Danio rerio gfus.2, GDP-L-fucose synthase

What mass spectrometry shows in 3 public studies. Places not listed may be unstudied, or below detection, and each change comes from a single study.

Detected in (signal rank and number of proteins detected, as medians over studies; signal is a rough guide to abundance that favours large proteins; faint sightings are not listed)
- sperm: #510 of 4700 (1 study)
- embryo: #450 of 1500 (1 study)
- larval trunk: #1800 of 5700 (1 study)